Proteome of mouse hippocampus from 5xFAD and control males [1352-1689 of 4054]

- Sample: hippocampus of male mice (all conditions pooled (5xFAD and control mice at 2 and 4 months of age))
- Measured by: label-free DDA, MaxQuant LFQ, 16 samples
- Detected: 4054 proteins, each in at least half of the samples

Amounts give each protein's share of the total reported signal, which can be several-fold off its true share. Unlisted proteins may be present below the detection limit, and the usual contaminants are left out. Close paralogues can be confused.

- Rgs14, Regulator of G-protein signaling 14 [91 ppm]
- Rars1, Arginine--tRNA ligase, cytoplasmic [90 ppm]
- Abce1, ATP-binding cassette sub-family E member 1 [90 ppm]
- Coro7, Coronin-7 [90 ppm]
- Myo1d, Unconventional myosin-Id [90 ppm]
- Vcpip1, Deubiquitinating protein VCPIP1 [90 ppm]
- Pacsin2, Protein kinase C and casein kinase substrate in neurons protein 2 [90 ppm]
- Epdr1, Mammalian ependymin-related protein 1 [90 ppm]
- Iars1, Isoleucine--tRNA ligase, cytoplasmic [90 ppm]
- Banf1, Barrier-to-autointegration factor [89 ppm]
- Tmx4, Thioredoxin-related transmembrane protein 4 [89 ppm]
- Atad1, Outer mitochondrial transmembrane helix translocase [89 ppm]
- Snrnp200, U5 small nuclear ribonucleoprotein 200 kDa helicase [89 ppm]
- Actn2, Alpha-actinin-2 [89 ppm]
- Dlgap4, Disks large-associated protein 4 [89 ppm]
- Picalm, Phosphatidylinositol-binding clathrin assembly protein [89 ppm]
- Slc7a14, Solute carrier family 7 member 14 [88 ppm]
- Pkp4, Plakophilin-4 [88 ppm]
- Cat, Catalase [88 ppm]
- Farsb, Phenylalanine--tRNA ligase beta subunit [88 ppm]
- Rheb, GTP-binding protein Rheb [88 ppm]
- Lrrc57, Leucine-rich repeat-containing protein 57 [88 ppm]
- Elmo2, Engulfment and cell motility protein 2 [88 ppm]
- Csnk2b, Casein kinase II subunit beta [88 ppm]
- Hebp1, Heme-binding protein 1 [88 ppm]
- Sf3b3, Splicing factor 3B subunit 3 [88 ppm]
- Gart, Trifunctional purine biosynthetic protein adenosine-3 [88 ppm]
- Impact, Protein IMPACT [87 ppm]
- Timm13, Mitochondrial import inner membrane translocase subunit Tim13 [87 ppm]
- Nedd8, Ubiquitin-like protein NEDD8 [87 ppm]
- Prrt1, Proline-rich transmembrane protein 1 [87 ppm]
- Lars1, Leucine--tRNA ligase, cytoplasmic [87 ppm]
- Dtna, Dystrobrevin alpha [87 ppm]
- Naxd, ATP-dependent (S)-NAD(P)H-hydrate dehydratase [87 ppm]
- FAM120A, Constitutive coactivator of PPAR-gamma-like protein 1 [87 ppm]
- Tpr, Nucleoprotein TPR [87 ppm]
- Mtx2, Metaxin-2 [86 ppm]
- Nlgn3, Neuroligin-3 [86 ppm]
- Exoc1, Exocyst complex component 1 [86 ppm]
- Cul1, Cullin-1 [86 ppm]
- Hmox2, Heme oxygenase 2 [86 ppm]
- Tspan2, Tetraspanin-2 [86 ppm]
- Apmap, Adipocyte plasma membrane-associated protein [86 ppm]
- Exoc8, Exocyst complex component 8 [85 ppm]
- Clint1, Clathrin interactor 1 [85 ppm]
- Atcay, Caytaxin [85 ppm]
- Kpna3, Importin subunit alpha-4 [85 ppm]
- Stub1, E3 ubiquitin-protein ligase CHIP [85 ppm]
- Gng7, Guanine nucleotide-binding protein G(I)/G(S)/G(O) subunit gamma-7 [85 ppm]
- Tars1, Threonine--tRNA ligase 1, cytoplasmic [85 ppm]
- Rps28, Small ribosomal subunit protein eS28 [85 ppm]
- Hibch, 3-hydroxyisobutyryl-CoA hydrolase, mitochondrial [85 ppm]
- Osbpl1a, Oxysterol-binding protein-related protein 1 [85 ppm]
- Hexb, Beta-hexosaminidase subunit beta [85 ppm]
- Olfm1, Noelin [85 ppm]
- Ckap4, Cytoskeleton-associated protein 4 [85 ppm]
- Dhx15, ATP-dependent RNA helicase DHX15 [85 ppm]
- Rpl37a, Large ribosomal subunit protein eL43 [85 ppm]
- Tjp1, Tight junction protein 1 [85 ppm]
- Hsbp1, Heat shock factor-binding protein 1 [84 ppm]
- Cdh13, Cadherin-13 [84 ppm]
- Ccsap, Centriole, cilia and spindle-associated protein [84 ppm]
- Aldh9a1, 4-trimethylaminobutyraldehyde dehydrogenase [84 ppm]
- Sri, Sorcin [84 ppm]
- Aldh1b1, Aldehyde dehydrogenase X, mitochondrial [84 ppm]
- Rbbp7, Histone-binding protein RBBP7 [84 ppm]
- Akr7a2, Aflatoxin B1 aldehyde reductase member 2 [84 ppm]
- Srsf1, Serine/arginine-rich splicing factor 1 [84 ppm]
- Rcn2, Reticulocalbin-2 [84 ppm]
- Rab6b, Ras-related protein Rab-6B [84 ppm]
- Eif3l, Eukaryotic translation initiation factor 3 subunit L [84 ppm]
- Ppp1r1a, Protein phosphatase 1 regulatory subunit 1A [84 ppm]
- Dip2b, Disco-interacting protein 2 homolog B [84 ppm]
- Pgp, Glycerol-3-phosphate phosphatase [84 ppm]
- Elfn2, Protein phosphatase 1 regulatory subunit 29 [84 ppm]
- Ppp1r21, Protein phosphatase 1 regulatory subunit 21 [83 ppm]
- Dhrs1, Dehydrogenase/reductase SDR family member 1 [83 ppm]
- Tsn, Translin [83 ppm]
- Arrb1, Beta-arrestin-1 [83 ppm]
- Fhl1, Four and a half LIM domains protein 1 [83 ppm]
- Ilf2, Interleukin enhancer-binding factor 2 [83 ppm]
- Msn, Moesin [83 ppm]
- Psmd13, 26S proteasome non-ATPase regulatory subunit 13 [83 ppm]
- Dlgap2, Disks large-associated protein 2 [83 ppm]
- G6pdx, Glucose-6-phosphate 1-dehydrogenase X [83 ppm]
- Trappc8, Trafficking protein particle complex 8 [83 ppm]
- Cstb, Cystatin-B [83 ppm]
- Sorbs2, Sorbin and SH3 domain-containing protein 2 [83 ppm]
- Srpk2, SRSF protein kinase 2 [83 ppm]
- Fermt2, Fermitin family homolog 2 [82 ppm]
- Rnh1, Ribonuclease inhibitor [82 ppm]
- Serpinb6, Serpin B6 [82 ppm]
- Cd200, OX-2 membrane glycoprotein [82 ppm]
- Trim3, Tripartite motif-containing protein 3 [82 ppm]
- Dnajc11, DnaJ homolog subfamily C member 11 [82 ppm]
- Nnt, NAD(P) transhydrogenase, mitochondrial [82 ppm]
- Snrpd1, Small nuclear ribonucleoprotein Sm D1 [82 ppm]
- Sh3gl1, Endophilin-A2 [82 ppm]
- Akr1b10, aldose reductase [82 ppm]
- Pip4k2a, Phosphatidylinositol 5-phosphate 4-kinase type-2 alpha [82 ppm]
- Nampt, Nicotinamide phosphoribosyltransferase [82 ppm]
- Tecpr1, Tectonin beta-propeller repeat-containing protein 1 [82 ppm]
- Bcap31, B-cell receptor-associated protein 31 [82 ppm]
- Rap1gap2, Rap1 GTPase-activating protein 2 [82 ppm]
- Pitpnm2, Membrane-associated phosphatidylinositol transfer protein 2 [82 ppm]
- Cacnb4, Voltage-dependent L-type calcium channel subunit beta-4 [81 ppm]
- Pspc1, Paraspeckle component 1 [81 ppm]
- Taok1, Serine/threonine-protein kinase TAO1 [81 ppm]
- Hdlbp, Vigilin [81 ppm]
- Prpf8, Pre-mRNA-processing-splicing factor 8 [81 ppm]
- Rab21, Ras-related protein Rab-21 [81 ppm]
- Pck2, Phosphoenolpyruvate carboxykinase [GTP], mitochondrial [81 ppm]
- Eci1, Enoyl-CoA delta isomerase 1, mitochondrial [81 ppm]
- Gabbr1, Gamma-aminobutyric acid type B receptor subunit 1 [81 ppm]
- Ptpra, Receptor-type tyrosine-protein phosphatase alpha [81 ppm]
- Nedd4l, E3 ubiquitin-protein ligase NEDD4-like [81 ppm]
- Slc1a4, Neutral amino acid transporter A [81 ppm]
- Stam, Signal transducing adapter molecule 1 [80 ppm]
- Arcn1, Coatomer subunit delta [80 ppm]
- Rpl13a, Large ribosomal subunit protein uL13 [80 ppm]
- Psmd4, 26S proteasome non-ATPase regulatory subunit 4 [80 ppm]
- Wbp2, WW domain-binding protein 2 [80 ppm]
- Asap1, Arf-GAP with SH3 domain, ANK repeat and PH domain-containing protein 1 [80 ppm]
- Astn1, Astrotactin-1 [80 ppm]
- Slc44a1, Choline transporter-like protein 1 [80 ppm]
- Acot1, Acyl-coenzyme A thioesterase 1 [80 ppm]
- Fabp7, Fatty acid-binding protein, brain [80 ppm]
- Eif5, Eukaryotic translation initiation factor 5 [80 ppm]
- Copb2, Coatomer subunit beta' [79 ppm]
- Grn, Progranulin [79 ppm]
- Plxnb1, Plexin-B1 [79 ppm]
- Arsb, Arylsulfatase B [79 ppm]
- Hsd17b12, Very-long-chain 3-oxoacyl-CoA reductase [79 ppm]
- Pakap, PALM2-AKAP2 fusion protein [79 ppm]
- Dgkz, Diacylglycerol kinase zeta [79 ppm]
- Alg2, Alpha-1,3/1,6-mannosyltransferase ALG2 [79 ppm]
- Mtarc2, Mitochondrial amidoxime reducing component 2 [79 ppm]
- Prpf19, Pre-mRNA-processing factor 19 [79 ppm]
- Hint2, Adenosine 5'-monophosphoramidase HINT2 [79 ppm]
- Prxl2b, Prostamide/prostaglandin F synthase [79 ppm]
- Vgf, Neurosecretory protein VGF [79 ppm]
- Sccpdh, Saccharopine dehydrogenase-like oxidoreductase [78 ppm]
- Myh11, Myosin-11 [78 ppm]
- Ampd2, AMP deaminase 2 [78 ppm]
- Fahd2a, Oxaloacetate tautomerase Fahd2a, mitochondrial [78 ppm]
- Cacna1e, Voltage-dependent R-type calcium channel subunit alpha-1E [78 ppm]
- Eif4a3, Eukaryotic initiation factor 4A-III [78 ppm]
- Hapln4, Hyaluronan and proteoglycan link protein 4 [78 ppm]
- Plcl2, Inactive phospholipase C-like protein 2 [78 ppm]
- Ptn, Pleiotrophin [78 ppm]
- Scamp5, Secretory carrier-associated membrane protein 5 [78 ppm]
- Gucy1a2, Guanylate cyclase soluble subunit alpha-2 [78 ppm]
- Mapk8ip3, C-Jun-amino-terminal kinase-interacting protein 3 [78 ppm]
- Fmr1, Fragile X messenger ribonucleoprotein 1 [77 ppm]
- Capn5, Calpain-5 [77 ppm]
- Hars1, Histidine--tRNA ligase, cytoplasmic [77 ppm]
- Snph, Syntaphilin [77 ppm]
- Calu, Calumenin [77 ppm]
- Rpn2, Dolichyl-diphosphooligosaccharide--protein glycosyltransferase subunit 2 [77 ppm]
- Fubp1, Far upstream element-binding protein 1 [77 ppm]
- Zc2hc1a, Zinc finger C2HC domain-containing protein 1A [77 ppm]
- Rab5c, Ras-related protein Rab-5C [77 ppm]
- Rabggta, Geranylgeranyl transferase type-2 subunit alpha [77 ppm]
- Exoc2, Exocyst complex component 2 [77 ppm]
- Psmd8, 26S proteasome non-ATPase regulatory subunit 8 [77 ppm]
- Rpl35, Large ribosomal subunit protein uL29 [77 ppm]
- Clasp1, CLIP-associating protein 1 [76 ppm]
- Sort1, Sortilin [76 ppm]
- Cops7b, COP9 signalosome complex subunit 7b [76 ppm]
- Kctd16, BTB/POZ domain-containing protein KCTD16 [76 ppm]
- Pitpnm1, Membrane-associated phosphatidylinositol transfer protein 1 [76 ppm]
- Psmd14, 26S proteasome non-ATPase regulatory subunit 14 [76 ppm]
- Dbt, Lipoamide acyltransferase component of branched-chain alpha-keto acid dehydrogenase complex, mitochondrial [76 ppm]
- Eif3b, Eukaryotic translation initiation factor 3 subunit B [76 ppm]
- Tnpo3, Transportin-3 [76 ppm]
- Ranbp2, E3 SUMO-protein ligase RanBP2 [76 ppm]
- Exoc5, Exocyst complex component 5 [76 ppm]
- Ermn, Ermin [75 ppm]
- Tra2b, Transformer-2 protein homolog beta [75 ppm]
- Rabep1, Rab GTPase-binding effector protein 1 [75 ppm]
- Pdcd5, Programmed cell death protein 5 [75 ppm]
- Nae1, NEDD8-activating enzyme E1 regulatory subunit [75 ppm]
- Slc25a46, Mitochondrial outer membrane protein SLC25A46 [75 ppm]
- Bag6, Large proline-rich protein BAG6 [75 ppm]
- Tomm40, Mitochondrial import receptor subunit TOM40 homolog [75 ppm]
- Fbxl16, F-box/LRR-repeat protein 16 [75 ppm]
- Ndufb3, NADH dehydrogenase [ubiquinone] 1 beta subcomplex subunit 3 [75 ppm]
- Hcn1, Potassium/sodium hyperpolarization-activated cyclic nucleotide-gated channel 1 [75 ppm]
- Frrs1l, DOMON domain-containing protein FRRS1L [75 ppm]
- Mtdh, Protein LYRIC [75 ppm]
- Psd, PH and SEC7 domain-containing protein 1 [74 ppm]
- Map1lc3b, Microtubule-associated protein 1 light chain 3 beta [74 ppm]
- Shroom2, Protein Shroom2 [74 ppm]
- Map7d2, MAP7 domain-containing protein 2 [74 ppm]
- RTRAF, RNA transcription, translation and transport factor protein [74 ppm]
- Ptprn2, Receptor-type tyrosine-protein phosphatase N2 [74 ppm]
- Scrn3, Secernin-3 [74 ppm]
- Rrbp1, Ribosome-binding protein 1 [74 ppm]
- Necab2, N-terminal EF-hand calcium-binding protein 2 [74 ppm]
- Prps1l1, ribose-phosphate diphosphokinase [74 ppm]
- Dynlrb1, Dynein light chain roadblock-type 1 [74 ppm]
- Serpina3k, Serine protease inhibitor A3K [74 ppm]
- Mccc1, Methylcrotonoyl-CoA carboxylase subunit alpha, mitochondrial [74 ppm]
- Anxa11, Annexin A11 [74 ppm]
- Snx1, Sorting nexin-1 [74 ppm]
- Cul4b, Cullin-4B [73 ppm]
- Padi2, Protein-arginine deiminase type-2 [73 ppm]
- Ubqln1, Ubiquilin-1 [73 ppm]
- Psmd5, 26S proteasome non-ATPase regulatory subunit 5 [73 ppm]
- Myh14, Myosin-14 [73 ppm]
- Ccar2, Cell cycle and apoptosis regulator protein 2 [73 ppm]
- Scamp3, Secretory carrier-associated membrane protein 3 [73 ppm]
- Cars1, Cysteine--tRNA ligase, cytoplasmic [73 ppm]
- Thrap3, Thyroid hormone receptor-associated protein 3 [73 ppm]
- Rhot1, Mitochondrial Rho GTPase 1 [73 ppm]
- Acsf2, Medium-chain acyl-CoA ligase ACSF2, mitochondrial [73 ppm]
- Eif3i, Eukaryotic translation initiation factor 3 subunit I [73 ppm]
- Nif3l1, NIF3-like protein 1 [73 ppm]
- Rabgap1, Rab GTPase-activating protein 1 [73 ppm]
- Vps45, Vacuolar protein sorting-associated protein 45 [73 ppm]
- Endod1, Endonuclease domain-containing 1 protein [73 ppm]
- Apoo, MICOS complex subunit Mic26 [73 ppm]
- Arhgap35, Rho GTPase-activating protein 35 [73 ppm]
- Tfg, TFG protein [73 ppm]
- Armc1, Armadillo repeat-containing protein 1 [73 ppm]
- Tomm34, Mitochondrial import receptor subunit TOM34 [73 ppm]
- Gucy1b1, Guanylate cyclase soluble subunit beta-1 [72 ppm]
- Nutf2, Nuclear transport factor 2 [72 ppm]
- Hdhd3, Haloacid dehalogenase-like hydrolase domain-containing protein 3 [72 ppm]
- Oga, Protein O-GlcNAcase [72 ppm]
- Khdrbs3, KH domain-containing, RNA-binding, signal transduction-associated protein 3 [72 ppm]
- Capns1, Calpain small subunit 1 [72 ppm]
- Gabarapl2, Gamma-aminobutyric acid receptor-associated protein-like 2 [72 ppm]
- Abcb7, Iron-sulfur clusters transporter ABCB7, mitochondrial [72 ppm]
- Sorbs1, Sorbin and SH3 domain-containing protein 1 [72 ppm]
- Ruvbl1, RuvB-like 1 [72 ppm]
- Dock9, Dedicator of cytokinesis protein 9 [72 ppm]
- Plch2, 1-phosphatidylinositol 4,5-bisphosphate phosphodiesterase eta-2 [72 ppm]
- Lamc1, Laminin subunit gamma-1 [71 ppm]
- H1-5, Histone H1.5 [71 ppm]
- Dctn3, Dynactin subunit 3 [71 ppm]
- Itpa, Inosine triphosphate pyrophosphatase [71 ppm]
- Map7d1, MAP7 domain containing 1 [71 ppm]
- Hdgf, Hepatoma-derived growth factor [71 ppm]
- Enah, Protein enabled homolog [71 ppm]
- Mlf2, Myeloid leukemia factor 2 [71 ppm]
- Eif2s2, Eukaryotic translation initiation factor 2 subunit 2 [71 ppm]
- Tmx2, Thioredoxin-related transmembrane protein 2 [71 ppm]
- Pgls, 6-phosphogluconolactonase [71 ppm]
- Fkbp3, Peptidyl-prolyl cis-trans isomerase FKBP3 [71 ppm]
- Syn3, Synapsin-3 [71 ppm]
- Smap2, Stromal membrane-associated protein 2 [71 ppm]
- Vat1, Synaptic vesicle membrane protein VAT-1 homolog [70 ppm]
- Klc2, Kinesin light chain [70 ppm]
- Cdkl5, Cyclin-dependent kinase-like 5 [70 ppm]
- Tnpo2, Transportin-2 [70 ppm]
- Dpp3, Dipeptidyl peptidase 3 [70 ppm]
- Ksr1, Kinase suppressor of Ras 1 [70 ppm]
- Psmb4, Proteasome subunit beta type-4 [70 ppm]
- Grk2, Beta-adrenergic receptor kinase 1 [70 ppm]
- Vps13a, Intermembrane lipid transfer protein VPS13A [70 ppm]
- Eif2s1, Eukaryotic translation initiation factor 2 subunit 1 [70 ppm]
- Rpl36a, Large ribosomal subunit protein eL42 [70 ppm]
- Mark3, MAP/microtubule affinity-regulating kinase 3 [70 ppm]
- Ngef, Ephexin-1 [69 ppm]
- Strn3, Striatin-3 [69 ppm]
- Qars1, Glutamine--tRNA ligase [69 ppm]
- Nadk2, NAD kinase 2, mitochondrial [69 ppm]
- Lgalsl, Galectin-related protein [69 ppm]
- Srsf4, Serine/arginine-rich splicing factor 4 [69 ppm]
- Btbd17, BTB/POZ domain-containing protein 17 [69 ppm]
- Rab18, Ras-related protein Rab-18 [69 ppm]
- Pex5l, PEX5-related protein [69 ppm]
- Srsf2, Serine/arginine-rich splicing factor 2 [68 ppm]
- Wdr13, WD repeat-containing protein 13 [68 ppm]
- Rab8b, Ras-related protein Rab-8B [68 ppm]
- Bcat1, Branched-chain-amino-acid aminotransferase, cytosolic [68 ppm]
- Snrpd2, Small nuclear ribonucleoprotein Sm D2 [68 ppm]
- Map1s, Microtubule-associated protein 1S [68 ppm]
- Vps53, Vacuolar protein sorting-associated protein 53 homolog [68 ppm]
- Cdipt, CDP-diacylglycerol--inositol 3-phosphatidyltransferase [68 ppm]
- Pepd, Xaa-Pro dipeptidase [68 ppm]
- Ociad1, OCIA domain-containing protein 1 [68 ppm]
- Hycc2, Hyccin 2 [68 ppm]
- Naxe, NAD(P)H-hydrate epimerase [68 ppm]
- Rps27l, Small ribosomal subunit protein eS27-like [67 ppm]
- Abhd6, Monoacylglycerol lipase ABHD6 [67 ppm]
- Wdr48, WD repeat-containing protein 48 [67 ppm]
- Caprin1, Caprin-1 [67 ppm]
- Rps24, Small ribosomal subunit protein eS24 [67 ppm]
- Scp2, Sterol carrier protein 2 [67 ppm]
- Eif4e, Eukaryotic translation initiation factor 4E [67 ppm]
- Magi2, Membrane-associated guanylate kinase, WW and PDZ domain-containing protein 2 [67 ppm]
- Xpo7, Exportin-7 [67 ppm]
- Kif3a, Kinesin-like protein KIF3A [67 ppm]
- Adss2, Adenylosuccinate synthetase isozyme 2 [67 ppm]
- Arhgap44, Rho GTPase-activating protein 44 [67 ppm]
- Gltp, Glycolipid transfer protein [67 ppm]
- Plpp3, Phospholipid phosphatase 3 [67 ppm]
- Lrrc47, Leucine-rich repeat-containing protein 47 [67 ppm]
- Nt5c, 5'(3')-deoxyribonucleotidase, cytosolic type [66 ppm]
- Ajm1, Apical junction component 1 homolog [66 ppm]
- Srp72, Signal recognition particle subunit SRP72 [66 ppm]
- Dnajb6, DnaJ homolog subfamily B member 6 [66 ppm]
- Stxbp6, Syntaxin-binding protein 6 [66 ppm]
- Slc2a1, Solute carrier family 2, facilitated glucose transporter member 1 [66 ppm]
- Pin1, Peptidyl-prolyl cis-trans isomerase NIMA-interacting 1 [66 ppm]
- Tmed2, Transmembrane emp24 domain-containing protein 2 [66 ppm]
- Prdx4, Peroxiredoxin-4 [66 ppm]
- Lin7c, Protein lin-7 homolog C [66 ppm]
- Mpi, Mannose-6-phosphate isomerase [66 ppm]
- Prxl2a, Peroxiredoxin-like 2A [66 ppm]
- Uggt1, UDP-glucose:glycoprotein glucosyltransferase 1 [66 ppm]
- Fau, Ubiquitin-like FUBI-ribosomal protein eS30 fusion protein [66 ppm]
- Acyp1, Acylphosphatase-1 [65 ppm]
- Atox1, Copper transport protein ATOX1 [65 ppm]
- Tmem30a, Cell cycle control protein 50A [65 ppm]
- Aspa, Aspartoacylase [65 ppm]
- Erc1, ELKS/Rab6-interacting/CAST family member 1 [65 ppm]
- Bzw1, eIF5-mimic protein 2 [65 ppm]
- Pdk2, [Pyruvate dehydrogenase (acetyl-transferring)] kinase isozyme 2, mitochondrial [65 ppm]
- Trap1, Heat shock protein 75 kDa, mitochondrial [65 ppm]
- Slc16a1, Monocarboxylate transporter 1 [65 ppm]
- Arf6, ADP-ribosylation factor 6 [65 ppm]
- Fam136a, Protein FAM136A [65 ppm]
- Fkbp5, Peptidyl-prolyl cis-trans isomerase FKBP5 [65 ppm]
- Rps21, Small ribosomal subunit protein eS21 [65 ppm]
- Rpl27a, Large ribosomal subunit protein uL15 [65 ppm]
- Hadh, Hydroxyacyl-coenzyme A dehydrogenase, mitochondrial [65 ppm]
- Acp1, Low molecular weight phosphotyrosine protein phosphatase [64 ppm]
- Slc25a25, Mitochondrial adenyl nucleotide antiporter SLC25A25 [64 ppm]
- Sik3, Serine/threonine-protein kinase SIK3 [64 ppm]
- Snx3, Sorting nexin-3 [64 ppm]
- Emc1, ER membrane protein complex subunit 1 [64 ppm]
- Tmem65, Transmembrane protein 65 [64 ppm]
- Cyb5r1, NADH-cytochrome b5 reductase 1 [64 ppm]
- Grpel1, GrpE protein homolog 1, mitochondrial [64 ppm]
- Acsl1, Long-chain-fatty-acid--CoA ligase 1 [64 ppm]